Cpt1b – Carnitine O-palmitoyltransferase 1, muscle isoform, Mus musculus [Q924X2]

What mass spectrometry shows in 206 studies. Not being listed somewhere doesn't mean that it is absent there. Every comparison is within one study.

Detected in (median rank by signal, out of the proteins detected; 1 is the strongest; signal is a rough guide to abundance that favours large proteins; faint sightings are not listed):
right atrium — rank 100 of 5500 (2 studies, 84 to 120)
left atrium — rank 100 of 5300 (2 studies, 80 to 120)
right ventricle — rank 100 of 4800 (4 studies, 83 to 160)
brown adipose tissue — rank 100 of 3800 (12 studies, middle half 94 to 170)
left ventricle — rank 110 of 4700 (6 studies, 73 to 160)
adipose tissue — rank 150 of 6500 (1 study)
heart — rank 130 of 3300 (39 studies, middle half 100 to 180)
skeletal muscle fibers — rank 90 of 1500 (3 studies, 89 to 210)
muscle — rank 140 of 3500 (3 studies, 90 to 220)
extensor digitorum longus muscle — rank 150 of 3400 (2 studies)
cardiomyocytes — rank 100 of 1600 (4 studies, 61 to 160)
heart left ventricle — rank 140 of 2500 (8 studies, middle half 120 to 140)
heart infarct border zone — rank 150 of 2900 (1 study)
diaphragm — rank 240 of 6100 (1 study)
soleus muscle — rank 180 of 2700 (9 studies, middle half 110 to 230)
triceps brachii muscle — rank 190 of 2000 (1 study)
skeletal muscle — rank 280 of 3200 (17 studies, middle half 160 to 390)
rectus femoris muscle — rank 260 of 2700 (1 study)
tibialis anterior muscle — rank 220 of 1900 (4 studies, 190 to 300)
quadriceps muscle — rank 290 of 3100 (3 studies, 210 to 1100)
gastrocnemius muscle — rank 260 of 2300 (8 studies, middle half 220 to 300)
flexor digitorum brevis muscle — rank 260 of 1700 (1 study)
muscle-tendon junction — rank 430 of 3400 (1 study)
kidney glomerulus — rank 690 of 8800 (1 study)
cardiac outflow tract — rank 700 of 6200 (1 study)
thoracic aorta — rank 610 of 4400 (2 studies, 370 to 850)
tendon — rank 560 of 3600 (1 study)
sperm — rank 750 of 4200 (3 studies, 680 to 1200)
kidney tubules — rank 920 of 6100 (2 studies, 880 to 960)
aortic root — rank 630 of 2400 (1 study)
aorta — rank 1000 of 3600 (3 studies, 240 to 1100)
glomerulus — rank 1300 of 4200 (3 studies, 940 to 3700)
kidney — rank 1400 of 5200 (23 studies, middle half 950 to 1800)
subcutaneous adipose tissue — rank 1600 of 6200 (2 studies, 1400 to 1800)
ear dermis — rank 900 of 2000 (1 study)
back skin — rank 1400 of 3600 (1 study)
testis — rank 1800 of 5200 (5 studies, 380 to 2800)
round spermatids — rank 2200 of 6100 (2 studies, 2000 to 2400)
epididymal white adipose tissue — rank 2200 of 4800 (1 study)
colon — rank 2900 of 7400 (2 studies, 1900 to 3900)
neuroblastoma tumor — rank 3100 of 8200 (2 studies, 2700 to 3600)
glomeruli — rank 3400 of 9700 (1 study)
bone marrow — rank 3300 of 7600 (2 studies, 2800 to 3800)
pelvis — rank 3200 of 6100 (1 study)
lung — rank 3600 of 7300 (8 studies, middle half 3200 to 4100)
sciatic nerve — rank 3500 of 6700 (2 studies, 3000 to 4000)
forearm bone — rank 3800 of 6400 (1 study)
brain endothelial cells — rank 4200 of 7200 (1 study)
gonadal white adipocytes — rank 4400 of 7600 (1 study)

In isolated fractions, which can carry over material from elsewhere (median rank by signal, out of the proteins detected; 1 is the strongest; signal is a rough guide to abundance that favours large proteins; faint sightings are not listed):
heart, integral membranes — rank 16 of 1100 (1 study)
skeletal muscle, integral membranes — rank 31 of 1100 (1 study)
heart, membranes — rank 86 of 3800 (2 studies, 50 to 120)
gastrocnemius muscle, soluble fraction — rank 120 of 4300 (1 study)
heart, decellularized extracellular matrix — rank 98 of 2600 (1 study)
brown adipose tissue, mitochondria — rank 65 of 1100 (7 studies, 38 to 92)
heart left ventricle, soluble fraction — rank 120 of 3800 (1 study)
heart, mitochondria — rank 110 of 990 (14 studies, middle half 93 to 130)
skeletal muscle, soluble fraction — rank 200 of 3100 (1 study)
skeletal muscle, myofibrillar fraction — rank 130 of 1100 (1 study)
skeletal muscle, mitochondria — rank 100 of 580 (3 studies, 45 to 110)
heart, amyloid fibrils — rank 79 of 310 (1 study)
kidney, integral membranes — rank 190 of 1700 (1 study)
kidney, extracted fraction — rank 340 of 2300 (1 study)
skeletal muscle, insoluble fraction — rank 320 of 1800 (1 study)
kidney tubular epithelial cells, mitochondria — rank 370 of 1400 (1 study)
skeletal muscle, cytosol — rank 440 of 1500 (1 study)
brown adipocytes, mitochondria — rank 670 of 3200 (1 study)
kidney, mitochondria — rank 470 of 1600 (1 study)
lung, nuclear extract — rank 1700 of 7400 (1 study)

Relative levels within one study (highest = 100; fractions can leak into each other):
brown adipose tissue mitochondria 100, heart mitochondria 96, kidney mitochondria 3, liver mitochondria 2
kidney 100, liver 31, brain 24
kidney 100
kidney 100, liver 16, brain 15
heart 100, skeletal muscle 28, bone marrow 3, kidney 2, down to gonadal adipose tissue 1

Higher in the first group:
high-fat diet vs regular chow diet, 6 months — aorta of Ldlr-deficient mice — 2.7× (n=4)
cold (6 °C) for 7 days vs thermoneutrality (30 °C) — crude mitochondrial fraction from brown adipose tissue of adult mice — 1.8× (n=3)
12 weeks high-fat diet vs chow diet, in wild type — brown adipose tissue of mice — 1.4× (n=4)
4 weeks vs 1 week of age — kidney of C57BL/6J mice — 3.8× (n=10)
Coasy ASO vs control ASO, both on CDAHFD — liver of mice — 4.1× (n=6)
liver-specific Lonp1 knockout vs wild type — liver of mice — 2.7× (n=3)
high-fat diet vs normal chow diet — liver of mice — 3.5× (n=8)
early diplotene vs late pachytene spermatocytes — sorted male germ cells from mouse testis — 2.4× (n=3)
cold (5 °C) vs thermoneutral (30 °C), 3 weeks — subcutaneous white adipose tissue of male C57BL/6J mice — 34× (n=5)
exercise training vs sedentary — triceps muscle of mice — 1.8× (n=5)
5% protein vs 20% protein diet, both high-carbohydrate, wild type — white adipose tissue of mice — 5.9× (n=4)

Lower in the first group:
Bud23 knockout (Mck-Cre) vs Cre-negative littermate control — hearts of 26-day-old Bud23 fl/fl mice — 1.6× (n=3)
heterozygous Chchd10 mutant knock-in vs wild type — heart tissue of mice — 1.7× (n=4)
AAV wild-type Rbm20 vs PBS, in wild-type mice — hearts of mice — 1.4× (n=4)
Rbm20-R636Q homozygous (DCM) vs wild type, both given PBS — hearts of mice — 1.5× (n=4)
Rbm20 P635L knock-in vs wild type — NP-40 soluble fraction of left ventricles of 14-17 week old mice — 1.9× (n=6)
Rbm20 R636Q knock-in vs wild type — NP-40 soluble fraction of left ventricles of 14-17 week old mice — 2× (n=6)
unilateral ureteral obstruction vs sham operation — kidney of adult mice — quantified only in Sham (n=5)
liver-specific Uox knockout vs control — kidney of mice with hepatocyte-specific Uox deletion and control mice — 1.5× (n=6)
4 weeks vs 1 week of age — liver of C57BL/6J mice — quantified only in 1 week (n=10)
hepatocyte Tsc1 knockout with RagA GTP vs wild type — livers of adult female mice after 24 h fasting — 1.4× (n=4)
Pkp2 conditional knockout vs control — right ventricle of mice — 1.8× (n=5)
Mov10l1 conditional knockout vs littermate control — testes of adult mice — 2× (n=5)
NHWD870 (4 mg/kg, 3 weeks) vs untreated — testis of six-week-old male C57 mice — 1.6× (n=3)

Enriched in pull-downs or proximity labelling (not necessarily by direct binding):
HA ribosome pull-down vs control without HA, sham surgery — TRAP eluates from hearts of RiboTag mice — 2.2× (n=4)
photocatalyst CAT-S labeling vs no-catalyst control — streptavidin pull-downs of mitochondrial proximity-labeled proteins from dissociated kidney cells of healthy C57BL/6 mice — 2.1× (n=3)

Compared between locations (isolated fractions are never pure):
kidney vs brain — Mus musculus — 4.1× higher (n=2)
kidney vs brain — Mus musculus — 6.7× higher (n=2)
kidney vs liver, ZT7 — Mus musculus nuclear extract — quantified only in Kidney ZT7 (n=3)
kidney vs liver, ZT10 — Mus musculus nuclear extract — 7.6× higher (n=3)
liver vs heart — Mus musculus mitochondria — 42× lower (n=5)
lung vs kidney — Mus musculus — quantified only in kidney (n=3)
right atrium vs right ventricle — heart tissue of mice — 1.9× lower (n=3)